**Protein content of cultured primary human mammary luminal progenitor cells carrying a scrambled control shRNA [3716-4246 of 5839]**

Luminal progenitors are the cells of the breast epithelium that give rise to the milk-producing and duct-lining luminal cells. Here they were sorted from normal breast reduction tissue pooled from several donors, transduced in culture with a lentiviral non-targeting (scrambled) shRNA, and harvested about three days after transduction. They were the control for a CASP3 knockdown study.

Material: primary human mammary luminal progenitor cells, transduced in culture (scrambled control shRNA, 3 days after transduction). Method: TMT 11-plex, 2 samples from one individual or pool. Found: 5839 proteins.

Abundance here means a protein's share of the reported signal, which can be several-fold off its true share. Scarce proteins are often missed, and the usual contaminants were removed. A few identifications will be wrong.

PSMG2 | 28 ppm
PHC2 | 28 ppm
TEAD3 | 28 ppm
USP36 | 28 ppm
UNG | 28 ppm
HNMT | 28 ppm
SLU7 | 28 ppm
CLU | 28 ppm
POLR1A | 28 ppm
CTBS | 28 ppm
NOL10 | 28 ppm
TMSB15B | 28 ppm
RFTN1 | 28 ppm
WASHC3 | 28 ppm
LEMD3 | 28 ppm
RBM12B | 28 ppm
AFG1L | 28 ppm
SH3D19 | 28 ppm, detected in 1 of 2
MYL1 | 28 ppm, detected in 1 of 2
PCIF1 | 28 ppm
MAEA | 28 ppm
CIR1 | 28 ppm
POLR1B | 28 ppm
NMI | 28 ppm
NFX1 | 28 ppm
SPOUT1 | 28 ppm
TMED8 | 28 ppm
PTTG1IP | 28 ppm
SMOC1 | 28 ppm
ZWILCH | 28 ppm
HMOX1 | 28 ppm
ARL6IP4 | 28 ppm
DYNLT1 | 28 ppm
SLC16A1 | 28 ppm, detected in 1 of 2
ZNF22 | 28 ppm
MAIP1 | 27 ppm
LPXN | 27 ppm
MRPL4 | 27 ppm
USE1 | 27 ppm
AKAP1 | 27 ppm
CDC42BPG | 27 ppm
ESS2 | 27 ppm
PAPOLA | 27 ppm
DECR2 | 27 ppm
NDUFAF4 | 27 ppm
SRBD1 | 27 ppm
CFAP20 | 27 ppm
COMMD9 | 27 ppm
MICAL3 | 27 ppm
AP3S1 | 27 ppm
NOA1 | 27 ppm
WDR45B | 27 ppm
UBE2E1 | 27 ppm
OCLN | 27 ppm
ZNF217 | 27 ppm
TRUB1 | 27 ppm
CDKN2AIPNL | 27 ppm
DPH5 | 27 ppm
TSEN34 | 27 ppm
CRBN | 27 ppm
OTUD7B | 27 ppm
NOL8 | 27 ppm
ERBB2 | 27 ppm
GPD1L | 27 ppm
JAK2 | 27 ppm
AGAP3 | 27 ppm
AKT2 | 27 ppm
HSF1 | 27 ppm
ARPP19 | 27 ppm
P3H2 | 27 ppm
CRIM1 | 27 ppm
SUPV3L1 | 27 ppm
RNF181 | 27 ppm
IVNS1ABP | 27 ppm
C1orf122 | 27 ppm
PAK1IP1 | 27 ppm
SERPINF1 | 27 ppm
KIF21A | 27 ppm, detected in 1 of 2
MTIF3 | 27 ppm
CHML | 27 ppm
SFSWAP | 27 ppm
NOC2L | 27 ppm
POLE4 | 27 ppm
NDUFS7 | 27 ppm
SOAT1 | 27 ppm
RABEPK | 27 ppm
CDK13 | 27 ppm
ZNF512 | 27 ppm
TSPYL5 | 26 ppm
EIF2B5 | 26 ppm
MRPL32 | 26 ppm, detected in 1 of 2
COMMD1 | 26 ppm
MRPL18 | 26 ppm
TAP1 | 26 ppm
ZC2HC1A | 26 ppm
GNB4 | 26 ppm
RABGGTB | 26 ppm
ATP2B1 | 26 ppm
MEPCE | 26 ppm
PSMG3 | 26 ppm
ARFRP1 | 26 ppm
DHX33 | 26 ppm
NOP53 | 26 ppm
SNTB2 | 26 ppm
VPS26B | 26 ppm
IMPACT | 26 ppm
DDX49 | 26 ppm
ARSA | 26 ppm
SESTD1 | 26 ppm
SYNE3 | 26 ppm
QSOX1 | 26 ppm
UCHL1 | 26 ppm
SPTBN4 | 26 ppm, detected in 1 of 2
ZHX2 | 26 ppm
AFAP1 | 26 ppm
FNBP4 | 26 ppm
TMEM109 | 26 ppm
IAH1 | 26 ppm
IMP3 | 26 ppm
MICOS13 | 26 ppm
NTMT1 | 26 ppm
PPIL2 | 26 ppm
MAST4 | 26 ppm
NFU1 | 26 ppm
FDX1 | 26 ppm
MMAB | 26 ppm
CEP250 | 26 ppm
SNRPF | 26 ppm
GPN1 | 26 ppm
NFYB | 26 ppm
PHYHD1 | 26 ppm
THG1L | 26 ppm
FAT1 | 26 ppm
TDRD3 | 26 ppm
MICAL2 | 26 ppm
DTD1 | 26 ppm
NRBF2 | 26 ppm
RNF31 | 25 ppm
NSRP1 | 25 ppm
NOB1 | 25 ppm
ARL8A | 25 ppm
MDM4 | 25 ppm
NECAP1 | 25 ppm
ZFAND6 | 25 ppm
MAFF | 25 ppm
USP8 | 25 ppm
PNMA2 | 25 ppm
ARFGEF1 | 25 ppm
GORASP1 | 25 ppm
ITGA1 | 25 ppm
MRPS30 | 25 ppm
TTC5 | 25 ppm
RBX1 | 25 ppm
NVL | 25 ppm
THEM6 | 25 ppm
NUSAP1 | 25 ppm
WDR89 | 25 ppm
FSTL3 | 25 ppm
NBDY | 25 ppm
NSUN4 | 25 ppm
OS9 | 25 ppm
CXCL5 | 25 ppm, detected in 1 of 2
UBE2J1 | 25 ppm, detected in 1 of 2
PET117 | 25 ppm
ITPK1 | 25 ppm
ARL1 | 25 ppm
PUS1 | 25 ppm
ATP6V0A1 | 25 ppm
PM20D2 | 25 ppm
BECN1 | 25 ppm
ACTG1 | 25 ppm
SAAL1 | 25 ppm
RPL22L1 | 25 ppm
BAG4 | 25 ppm
WDR13 | 25 ppm
GABARAP | 25 ppm
AFG2B | 25 ppm
TAPBP | 25 ppm
PYCR3 | 25 ppm
HAUS1 | 25 ppm
PCF11 | 25 ppm
NR3C1 | 25 ppm
ODR4 | 25 ppm
SYTL4 | 25 ppm
C1GALT1 | 25 ppm
MED4 | 25 ppm
TBCEL | 25 ppm
TAGLN3 | 25 ppm
PPIG | 25 ppm
POLR1D | 24 ppm
WASF1 | 24 ppm
GMIP | 24 ppm
SMYD3 | 24 ppm
GSTZ1 | 24 ppm
CDC23 | 24 ppm
CDKN1A | 24 ppm
ELF1 | 24 ppm
S100P | 24 ppm
WWC1 | 24 ppm
RIDA | 24 ppm
EPDR1 | 24 ppm
CSTF2 | 24 ppm
STX8 | 24 ppm
PLAUR | 24 ppm
TIMM21 | 24 ppm
MMS19 | 24 ppm
KEAP1 | 24 ppm
SPAG5 | 24 ppm
MAPK9 | 24 ppm
QTRT2 | 24 ppm
MED20 | 24 ppm
KANK1 | 24 ppm
STAG1 | 24 ppm
HDAC6 | 24 ppm
UBR5 | 24 ppm
PEX19 | 24 ppm
MGST3 | 24 ppm, detected in 1 of 2
DHRS7B | 24 ppm
MICAL1 | 24 ppm
CTNNBIP1 | 24 ppm
MGLL | 24 ppm
SLC35F6 | 24 ppm
MAGED1 | 24 ppm, detected in 1 of 2
CCDC59 | 24 ppm
ZCCHC9 | 24 ppm
CEP41 | 23 ppm
LCP1 | 23 ppm
IGF1R | 23 ppm
TLE3 | 23 ppm
ACADS | 23 ppm
MRPS10 | 23 ppm
GSTT2B | 23 ppm
MICOS10 | 23 ppm
FLYWCH2 | 23 ppm
ACTR5 | 23 ppm
FUT8 | 23 ppm
SH3BP5L | 23 ppm
NXT1 | 23 ppm
RING1 | 23 ppm
NCAPG | 23 ppm
ALAD | 23 ppm
BCL6 | 23 ppm
PVR | 23 ppm
HTRA2 | 23 ppm
SMURF2 | 23 ppm
PPIAL4A | 23 ppm
SCAMP3 | 23 ppm
ISOC1 | 23 ppm
ANKIB1 | 23 ppm
NSL1 | 23 ppm
SMG9 | 23 ppm
CBX8 | 23 ppm
COL6A3 | 23 ppm
PHF2 | 23 ppm
METTL13 | 23 ppm
RP2 | 23 ppm
ATG5 | 23 ppm
CENPS | 23 ppm
GAMT | 23 ppm
AURKA | 23 ppm
DPH2 | 23 ppm
FADD | 23 ppm
CCNB2 | 23 ppm
CDCA3 | 23 ppm
UQCC3 | 23 ppm
DOCK5 | 23 ppm
HMCES | 23 ppm
MRPS12 | 23 ppm
GALM | 23 ppm
RSBN1 | 23 ppm
URGCP | 23 ppm
EMC10 | 23 ppm
SMAD5 | 23 ppm
MAVS | 23 ppm
CELSR2 | 23 ppm
PRORP | 23 ppm
AXL | 23 ppm
BCAS3 | 23 ppm
GEMIN2 | 23 ppm
NFKBIZ | 22 ppm
TRA2A | 22 ppm
GGPS1 | 22 ppm, detected in 1 of 2
LIMK2 | 22 ppm
THNSL1 | 22 ppm
ANAPC16 | 22 ppm
LEMD2 | 22 ppm
RIOK2 | 22 ppm
MDM2 | 22 ppm
RCN3 | 22 ppm
TYMS | 22 ppm
SEC14L3 | 22 ppm, detected in 1 of 2
IRF2 | 22 ppm
RIOK1 | 22 ppm
ERGIC3 | 22 ppm
ZDHHC5 | 22 ppm
GABARAPL2 | 22 ppm
ANAPC1 | 22 ppm
TNFRSF12A | 22 ppm
NDUFB8 | 22 ppm
ADPGK | 22 ppm
POLR3C | 22 ppm
ENY2 | 22 ppm
RCC1L | 22 ppm
RYBP | 22 ppm
GRK2 | 22 ppm
CHID1 | 22 ppm
ZFPL1 | 22 ppm
WAC | 22 ppm, detected in 1 of 2
PPP6R1 | 22 ppm
PRCP | 22 ppm
FUCA1 | 22 ppm
SELENOH | 22 ppm
GFER | 22 ppm
DUSP4 | 22 ppm
SURF2 | 22 ppm
MRPL27 | 22 ppm
PLEK2 | 22 ppm
AGO1 | 22 ppm
LLPH | 22 ppm
GOSR1 | 22 ppm
ATP2B4 | 22 ppm
PRR11 | 22 ppm
FAM111A | 22 ppm
SIRT5 | 22 ppm
EZH2 | 22 ppm
TSPAN14 | 22 ppm, detected in 1 of 2
MRPS25 | 22 ppm
PRKAG1 | 22 ppm
SAMD1 | 22 ppm
PSPH | 22 ppm
ANKMY2 | 22 ppm
SULT1A4 | 22 ppm
PCBP4 | 22 ppm
MFF | 22 ppm
GNPTG | 22 ppm
LHPP | 22 ppm
GPR160 | 22 ppm
PLD3 | 22 ppm
ANAPC10 | 22 ppm
NR2C2 | 22 ppm
CDCA2 | 22 ppm
SOWAHC | 21 ppm, detected in 1 of 2
NDUFA4 | 21 ppm
VPS53 | 21 ppm
LPIN1 | 21 ppm
CHCHD6 | 21 ppm
PRKAB1 | 21 ppm
PI3 | 21 ppm
S100A8 | 21 ppm
NEGR1 | 21 ppm
WBP4 | 21 ppm
PRCC | 21 ppm
REL | 21 ppm
NIPBL | 21 ppm, detected in 1 of 2
ZMYM2 | 21 ppm
ALG5 | 21 ppm
NAA20 | 21 ppm
PTGES | 21 ppm
ATP5MJ | 21 ppm
UBQLN2 | 21 ppm
ELMO2 | 21 ppm
SNRNP27 | 21 ppm
SELENBP1 | 21 ppm
DHX57 | 21 ppm
CST1 | 21 ppm
BCKDHA | 21 ppm
STX6 | 21 ppm
SH3BP1 | 21 ppm
ZGPAT | 21 ppm
CTSH | 21 ppm
COX16 | 21 ppm
STARD10 | 21 ppm
WNT3A | 21 ppm
DHODH | 21 ppm
MAD2L1 | 21 ppm
MRPL55 | 21 ppm
KHNYN | 21 ppm
PEX5 | 21 ppm
LGALSL | 21 ppm
VPS26C | 21 ppm
NSMCE1 | 21 ppm
NUDT19 | 21 ppm
UBQLN4 | 21 ppm
EIF4EBP2 | 21 ppm
SRGAP1 | 21 ppm
RIC8A | 21 ppm
MRGBP | 21 ppm
MED10 | 21 ppm
BCAP29 | 21 ppm
SEC63 | 21 ppm
DTNBP1 | 21 ppm
SLC35A4 | 21 ppm
HDHD5 | 21 ppm
EML3 | 21 ppm
POU2F1 | 21 ppm
TRMT61A | 21 ppm
FSAF1 | 21 ppm
EARS2 | 21 ppm
FIS1 | 21 ppm
PLEKHG3 | 21 ppm
IGFBP3 | 21 ppm
EVI5L | 20 ppm
TAMM41 | 20 ppm
ELP4 | 20 ppm
NT5C | 20 ppm
MRPL35 | 20 ppm
SIKE1 | 20 ppm
STOM | 20 ppm
PARD6B | 20 ppm
RBM38 | 20 ppm
ERF | 20 ppm
NDUFAF3 | 20 ppm
ARHGAP10 | 20 ppm
PET100 | 20 ppm
TOR1B | 20 ppm
PPHLN1 | 20 ppm
PSD3 | 20 ppm
TFB2M | 20 ppm
GOLPH3 | 20 ppm
STBD1 | 20 ppm
FKBP7 | 20 ppm
TOE1 | 20 ppm
PSMG1 | 20 ppm
WASHC4 | 20 ppm
PHIP | 20 ppm
TCF20 | 20 ppm
SGPP1 | 20 ppm
POLD2 | 20 ppm
EIF1AD | 20 ppm, detected in 1 of 2
GRB10 | 20 ppm
MYADM | 20 ppm, detected in 1 of 2
ALG2 | 20 ppm
ATP12A | 20 ppm
CDC6 | 20 ppm
ETV6 | 20 ppm, detected in 1 of 2
MRPS6 | 20 ppm
SNAPIN | 20 ppm
PREB | 20 ppm
PNO1 | 20 ppm
DDB2 | 20 ppm
UNK | 20 ppm
ZMYND11 | 20 ppm
WDR55 | 20 ppm
SAR1B | 20 ppm
RUNX2 | 20 ppm
EPN2 | 20 ppm
CREB1 | 20 ppm
CCDC90B | 20 ppm
DICER1 | 20 ppm
TOX4 | 20 ppm
RBM7 | 20 ppm
TAF9 | 20 ppm
SAP30 | 20 ppm
TTL | 20 ppm
UTP23 | 20 ppm
NCOA3 | 20 ppm
AP2S1 | 20 ppm
EPHX1 | 20 ppm
MKLN1 | 20 ppm, detected in 1 of 2
MPC2 | 20 ppm
RBCK1 | 20 ppm
MLST8 | 20 ppm
HECTD3 | 20 ppm, detected in 1 of 2
ADAM8 | 20 ppm
LAMTOR5 | 20 ppm
ZMYM4 | 20 ppm
DUS3L | 20 ppm
WASHC5 | 20 ppm
MRPS11 | 20 ppm
NELFCD | 19 ppm
CPEB4 | 19 ppm
ASDURF | 19 ppm
NANOG | 19 ppm
GEMIN8 | 19 ppm
CPA4 | 19 ppm
KCTD5 | 19 ppm
RLIG1 | 19 ppm
MED22 | 19 ppm
MRPL57 | 19 ppm
CINP | 19 ppm
INTS9 | 19 ppm, detected in 1 of 2
TAB3 | 19 ppm
PTPN14 | 19 ppm
ARAF | 19 ppm, detected in 1 of 2
DRAP1 | 19 ppm
RRM2B | 19 ppm
LYRM4 | 19 ppm
NBAS | 19 ppm
POLR3F | 19 ppm
TERF2 | 19 ppm
TMEM11 | 19 ppm
RRP8 | 19 ppm
ZNG1B | 19 ppm
TMTC3 | 19 ppm, detected in 1 of 2
PDXP | 19 ppm
GATC | 19 ppm
QRSL1 | 19 ppm
LSM1 | 19 ppm
MTCL2 | 19 ppm
STRIP1 | 19 ppm
SMG8 | 19 ppm
RPUSD2 | 19 ppm
DVL2 | 19 ppm
RTN4IP1 | 19 ppm
SEPTIN6 | 19 ppm
MAP2K4 | 19 ppm
FADS2 | 19 ppm
DNAJB14 | 19 ppm, detected in 1 of 2
GSTM1 | 19 ppm
MIB1 | 19 ppm
ABRAXAS1 | 19 ppm
CETN3 | 19 ppm
CRYL1 | 19 ppm
DNAH9 | 19 ppm
SOS1 | 19 ppm
IRF9 | 19 ppm
UQCR10 | 19 ppm
TDP1 | 19 ppm
ING1 | 19 ppm
GNG10 | 19 ppm
PAIP2 | 19 ppm
ATP6AP1 | 19 ppm
FHIP2A | 19 ppm
RELCH | 19 ppm
FCGRT | 19 ppm
MED6 | 19 ppm
IFI30 | 19 ppm
SELENOO | 19 ppm
KCTD9 | 19 ppm
DHRS2 | 19 ppm
CEP43 | 19 ppm